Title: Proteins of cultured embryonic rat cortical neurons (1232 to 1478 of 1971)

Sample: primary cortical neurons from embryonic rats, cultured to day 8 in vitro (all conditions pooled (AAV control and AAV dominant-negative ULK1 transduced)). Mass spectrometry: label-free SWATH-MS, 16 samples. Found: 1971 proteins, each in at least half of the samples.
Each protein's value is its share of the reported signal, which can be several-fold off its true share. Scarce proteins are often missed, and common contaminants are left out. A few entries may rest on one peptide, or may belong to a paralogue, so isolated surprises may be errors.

Rank	Gene	Name	Share (ppm)
1232	Phf24	Protein Phf24	88
1233	Lta4h	Leukotriene A-4 hydrolase	87
1234	Stmn2	Stathmin-2	87
1235	Naga	Alpha-N-acetylgalactosaminidase	87
1236	Nfu1	Histone cell cycle regulation defective interacting protein 5 (Predicted), isoform CRA_a	87
1237	Osbpl8	Oxysterol-binding protein	87
1238	Snrpg	Protein LOC687679	87
1239	Cadm2	Cell adhesion molecule 2	86
1240	Pgam5	Serine/threonine-protein phosphatase PGAM5, mitochondrial	86
1241	Cdipt	CDP-diacylglycerol--inositol 3-phosphatidyltransferase	86
1242	Get1	Guided entry of tail-anchored proteins factor 1	86
1243	Chchd6	MICOS complex subunit Mic25	85
1244	Eif4g1	Protein Eif4g1	85
1245	Pdcd5	Protein LOC100912106	85
1246	Dhx9	DEAH (Asp-Glu-Ala-His) box polypeptide 9 (Predicted)	85
1247	Mydgf	Protein Mydgf	85
1248	Clvs1	Clavesin-1	84
1249	Smarce1	SWI/SNF-related matrix-associated actin-dependent regulator of chromatin subfamily E member 1	84
1250	Osgep	tRNA N6-adenosine threonylcarbamoyltransferase	83
1251	Tmed10	Transmembrane emp24 domain-containing protein 10	83
1252	Pcnp	PEST proteolytic signal-containing nuclear protein	83
1253	Lamp2	Lysosome-associated membrane glycoprotein 2	83
1254	Metap2	Methionine aminopeptidase 2	83
1255	Scamp5	Secretory carrier membrane protein 5, isoform CRA_a	83
1256	Vps4a	Vacuolar protein sorting-associated protein 4A	83
1257	Mapk8ip3	C-Jun-amino-terminal kinase-interacting protein 3	83
1258	Inpp4a	Type I inositol 3,4-bisphosphate 4-phosphatase	83
1259	Glrx	Glutaredoxin-1	83
1260	Naxd	ATP-dependent (S)-NAD(P)H-hydrate dehydratase	82
1261	LOC690335	Protein LOC690335	82
1262	Cryzl1	Crystallin, zeta (Quinone reductase)-like 1	82
1263	Dazap1	DAZ associated protein 1	82
1264	Srsf7	Protein Srsf7	82
1265	Edc4	Enhancer of mRNA-decapping protein 4	82
1266	Prr36	Protein Prr36	82
1267	Atad1	ATPase family AAA domain-containing protein 1	82
1268	Ppp2r4	Protein Ppp2r4	81
1269	Enoph1	Enolase-phosphatase E1	81
1270	Atad3a	ATPase family AAA domain-containing protein 3A	81
1271	Ociad1	OCIA domain-containing protein 1	81
1272	Ufd1	Ubiquitin recognition factor in ER-associated degradation protein 1	81
1273	Tbcd	Protein Tbcd	81
1274	Sqle	Squalene monooxygenase	80
1275	Tes	Testin	79
1276	Aacs	Acetoacetyl-CoA synthetase	78
1277	Mrpl12	Protein Mrpl12	78
1278	Afg3l2	Protein Afg3l2	78
1279	Arl8a	Protein Arl8a	78
1280	Slc25a20	Mitochondrial carnitine/acylcarnitine carrier protein	77
1281	Ppp1r2	Protein phosphatase inhibitor 2	77
1282	Akr7a2	Aflatoxin B1 aldehyde reductase member 2	77
1283	Ensa	Alpha-endosulfine	77
1284	Calb1	Calbindin	77
1285	Actr10	ARP10 actin-related protein 10 homolog (S. cerevisiae)	77
1286	Elavl3	ELAV-like protein	76
1287	Gnb5	Guanine nucleotide-binding protein subunit beta-5	76
1288	Cdc37	Hsp90 co-chaperone Cdc37	75
1289	Gas7	Growth arrest-specific protein 7	75
1290	Eny2	Transcription and mRNA export factor ENY2	75
1291	Sacm1l	Phosphatidylinositol-3-phosphatase SAC1	74
1292	Sf3a3	Protein Sf3a3	74
1293	Cops5	Protein Cops5	74
1294	Pip4p1	Type 1 phosphatidylinositol 4,5-bisphosphate 4-phosphatase	74
1295	Scyl2	Protein Scyl2	74
1296	Mcu	Protein Mcu	74
1297	Csnk1e	Casein kinase 1 epsilon	74
1298	LOC689499	Protein LOC689499	74
1299	RGD1563145	60S ribosomal protein L13	74
1300	Rangap1	Protein Rangap1	73
1301	Ndufa6	NADH dehydrogenase [ubiquinone] 1 alpha subcomplex subunit 6	73
1302	Metap1	Methionyl aminopeptidase 1 (Predicted), isoform CRA_a	73
1303	Hagh	Hydroxyacyl glutathione hydrolase	72
1304	Afap1	Actin filament-associated protein 1	72
1305	Usp11	Ubiquitin carboxyl-terminal hydrolase 11	72
1306	Txndc5	Protein Txndc5	72
1307	Pcna	Proliferating cell nuclear antigen	72
1308	Arfgap2	ADP-ribosylation factor GTPase-activating protein 2	72
1309	Naxe	NAD(P)H-hydrate epimerase	72
1310	Dynlt1	Dynein light chain Tctex-type 1	72
1311	Tenm4	Protein Tenm4	72
1312	Rps11	Small ribosomal subunit protein uS17	72
1313	Rps8	40S ribosomal protein S8	72
1314	Ifnl3	Protein Ifnl3	72
1315	Itpk1	Protein Itpk1	71
1316	Cadm1	Cell adhesion molecule 1	71
1317	Epn2	Epsin 2	71
1318	Rpl26	60S ribosomal protein L26	71
1319	Fdft1	Squalene synthase	71
1320	Prepl	Prolyl endopeptidase-like	70
1321	Sh3gl1	Endophilin-A2	70
1322	Islr2	Protein Islr2	70
1323	Uqcr10	Protein Uqcr10	70
1324	Sub1	Activated RNA polymerase II transcriptional coactivator p15	70
1325	Prrt2	Proline-rich transmembrane protein 2	70
1326	Sept6	Protein Sept6	70
1327	Usp7	Ubiquitin carboxyl-terminal hydrolase 7	70
1328	Sms	Protein Sms	70
1329	Ablim1	Protein Ablim1	69
1330	Eif3d	Eukaryotic translation initiation factor 3 subunit D	69
1331	Fuca1	Fucosidase, alpha-L-1, tissue, isoform CRA_a	69
1332	Dpp6	Dipeptidyl aminopeptidase-like protein 6	69
1333	Ppm1g	Protein phosphatase 1G	69
1334	Trmt112	Protein Trmt112	69
1335	Ttll12	Protein Ttll12	69
1336	Rbm12	Protein LOC100910990	69
1337	Snx2	Protein Snx2	69
1338	Gart	Phosphoribosylglycinamide formyltransferase, isoform CRA_a	69
1339	Lamtor1	Ragulator complex protein LAMTOR1	69
1340	Acadsb	Short/branched chain-specific acyl-CoA dehydrogenase, mitochondrial	68
1341	Ppp2r5e	Protein Ppp2r5e	68
1342	Map2k6	Mitogen-activated protein kinase kinase 6	67
1343	Sirpa	Sirpa protein	67
1344	Rpl34	60S ribosomal protein L34	66
1345	Surf4	Surfeit locus protein 1	66
1346	Mta1	Metastasis-associated protein MTA1	66
1347	Mif	Macrophage migration inhibitory factor	66
1348	Atp8a1	Protein Atp8a1	66
1349	Dnajc5	DnaJ homolog subfamily C member 5	66
1350	Adprhl2	ADP-ribosylhydrolase like 2	66
1351	Rragc	Protein Rragc	66
1352	Arhgap1	Protein Arhgap1	66
1353	Ap3m1	AP-3 complex subunit mu-1	65
1354	Khdrbs1	KH domain-containing, RNA-binding, signal transduction-associated protein 1	65
1355	Mpped1	Metallophosphoesterase domain containing 1 (Predicted)	65
1356	Ppp1r9b	Neurabin-2	65
1357	RGD1311575	Protein RGD1311575	65
1358	Hnrnpul2	Protein Hnrnpul2	64
1359	Adss	Adenylosuccinate synthetase isozyme 2	64
1360	Eif5b	Uncharacterized protein	64
1361	Brsk1	Serine/threonine-protein kinase BRSK1	64
1362	Kpna3	Importin subunit alpha	64
1363	Cdk5	Cyclin-dependent kinase 5	64
1364	Cul3	Cullin-3	63
1365	Gcn1l1	Protein Gcn1l1	63
1366	Gpaa1	Glycosylphosphatidylinositol anchor attachment protein 1 homolog (Yeast)	63
1367	Eif4g2	Protein Eif4g2	63
1368	Mmab	Protein Mmab	63
1369	Tmco1	Calcium load-activated calcium channel	63
1370	Smarcc2	Protein Smarcc2	62
1371	March5	Membrane-associated ring finger (C3HC4) 5	62
1372	Ctnna1	Catenin (Cadherin associated protein), alpha 1	62
1373	Snap29	SNAP-29 protein	62
1374	Snrpb2	Protein Snrpb2	62
1375	Nop56	Nucleolar protein 5A	62
1376	Rpl18a	Large ribosomal subunit protein eL20	62
1377	Mpp6	Mpp6 protein	62
1378	Emc1	Protein Emc1	61
1379	Mtor	Serine/threonine-protein kinase mTOR	61
1380	Agap1	Protein Agap1	61
1381	Fam98b	Protein Fam98b	61
1382	Sec11c	Signal peptidase complex catalytic subunit SEC11	60
1383	Ephb2	Protein Ephb2	60
1384	Grm5	Metabotropic glutamate receptor 5	60
1385	Atp1b3	Sodium/potassium-transporting ATPase subunit beta-3	60
1386	Smpd3	Sphingomyelin phosphodiesterase 3	60
1387	Sf3a2	Splicing factor 3A subunit 2	60
1388	Dag1	Protein Dag1	60
1389	Vti1a	Vesicle transport through interaction with t-SNAREs homolog 1A	60
1390	Cds2	Phosphatidate cytidylyltransferase	60
1391	Sfr1	Swi5-dependent recombination DNA repair protein 1 homolog	59
1392	Srr	Serine racemase	59
1393	Nrcam	Neuronal cell adhesion molecule	59
1394	Clptm1	Cleft lip and palate associated transmembrane protein 1	59
1395	Acadl	Long-chain specific acyl-CoA dehydrogenase, mitochondrial	59
1396	Mest	Mesoderm-specific transcript homolog protein	59
1397	Slc6a1	Sodium- and chloride-dependent GABA transporter 1	59
1398	Eci1	Dodecenoyl-Coenzyme A delta isomerase (3,2 trans-enoyl-Coenzyme A isomerase)	59
1399	Mtmr2	Myotubularin related protein 2 (Predicted), isoform CRA_b	59
1400	Ubqln1	Ubiquilin-1	59
1401	Ppm1b	Ppm1b protein	58
1402	Cpd	Carboxypeptidase D	58
1403	Epdr1	Mammalian ependymin-related protein 1	58
1404	Plxnc1	Protein Plxnc1	57
1405	Cops2	COP9 signalosome complex subunit 2	57
1406	Hnrnpr	Heterogeneous nuclear ribonucleoprotein R	57
1407	Ptprs	Receptor-type tyrosine-protein phosphatase S	57
1408	Nudt16l1	Nudt16l1 protein	57
1409	Gripap1	GRIP1 associated protein 1, isoform CRA_b	57
1410	Plppr3	Plasticity-related gene 2	57
1411	Efnb1	Ephrin B1	57
1412	Vac14	Protein VAC14 homolog	56
1413	Csde1	Cold shock domain-containing protein E1	56
1414	Ntrk2	Tyrosine-protein kinase receptor	56
1415	Rcc2	Protein Rcc2	56
1416	Plxnb2	Plexin B2	56
1417	Snrpb	Small nuclear ribonucleoprotein-associated protein B	56
1418	Llgl1	Lethal(2) giant larvae protein homolog 1	56
1419	Nae1	NEDD8-activating enzyme E1 regulatory subunit	55
1420	LOC100911713	Protein Grcc10	55
1421	Ubr4	E3 ubiquitin-protein ligase UBR4	55
1422	Poldip3	Polymerase (DNA-directed), delta interacting protein 3 (Predicted), isoform CRA_a	55
1423	Dnajc11	DnaJ (Hsp40) homolog, subfamily C, member 11	55
1424	Fam162a	Protein FAM162A	55
1425	Hnrnpul1	Heterogeneous nuclear ribonucleoprotein U-like 1 (Predicted)	54
1426	Itfg1	Itfg1 protein	54
1427	Srp68	Signal recognition particle subunit SRP68	54
1428	Ak2	Adenylate kinase 2, mitochondrial	54
1429	LOC681355	Protein LOC681355	54
1430	Ppfia3	Liprin-alpha-3	54
1431	Gclc	Glutamate--cysteine ligase catalytic subunit	54
1432	Rpl10a	Large ribosomal subunit protein uL1	54
1433	Napb	Beta-soluble NSF attachment protein	54
1434	Ndufs8	NADH dehydrogenase (Ubiquinone) Fe-S protein 8 (Predicted), isoform CRA_a	54
1435	Evl	Ena/VASP-like protein	54
1436	Samm50	Sorting and assembly machinery component 50 homolog	54
1437	Cox7a2l	Cytochrome c oxidase subunit VIIa polypeptide 2 like (Predicted), isoform CRA_e	53
1438	Rab5b	Protein Rab5b	53
1439	Bpnt2	Golgi-resident adenosine 3',5'-bisphosphate 3'-phosphatase	53
1440	Pkia	cAMP-dependent protein kinase inhibitor alpha	53
1441	Btf3l4	Transcription factor BTF3	53
1442	Tial1	Protein Tial1	53
1443	Gabrg2	GABA-A gamma2 long isoform	53
1444	Nolc1	Nucleolar and coiled-body phosphoprotein 1	53
1445	Lap3	Cytosol aminopeptidase	52
1446	Rcn1	Protein Rcn1	52
1447	Ctbp2	C-terminal-binding protein 2	52
1448	Cnr1	Cannabinoid receptor 1	52
1449	Rcc1	LOC682908 protein	52
1450	Tbc1d13	Protein Tbc1d13	52
1451	Hspa13	Heat shock 70 kDa protein 13	51
1452	Uqcrh	Cytochrome b-c1 complex subunit 6, mitochondrial	51
1453	Slc25a10	Mitochondrial dicarboxylate carrier	51
1454	Dclk2	Serine/threonine-protein kinase DCLK2	51
1455	Osbpl11	Oxysterol-binding protein	51
1456	RGD1310769	Protein RGD1310769	51
1457	Diaph1	Protein diaphanous homolog 1	51
1458	Ndrg4	Protein NDRG4	50
1459	Rabggta	Geranylgeranyl transferase type-2 subunit alpha	50
1460	Slc16a1	Monocarboxylate transporter 1	50
1461	Hdlbp	High density lipoprotein binding protein (Vigilin)	50
1462	Cbx3	Chromobox homolog 3 (HP1 gamma homolog, Drosophila)	49
1463	Mllt11	Protein AF1q	49
1464	Palm	Paralemmin-1	49
1465	Wdr7	WD repeat-containing protein 7	49
1466	LOC100911485	Mitofusin 2	49
1467	Ankmy2	Protein Ankmy2	49
1468	Mcrip1	Mapk-regulated corepressor-interacting protein 1	49
1469	Ubl7	Bone marrow stromal cell-derived ubiquitin-like protein	49
1470	Ppp1r1a	Protein phosphatase 1 regulatory subunit 1A	49
1471	Dcaf7	Protein Dcaf7	48
1472	Rhot1	Protein Rhot1	48
1473	Stub1	E3 ubiquitin-protein ligase CHIP	48
1474	Agk	Protein Agk	48
1475	Ciapin1	Anamorsin	48
1476	Acaa2	3-ketoacyl-CoA thiolase, mitochondrial	47
1477	Flii	Flightless I homolog (Drosophila)	47
1478	Jagn1	Protein jagunal homolog 1	47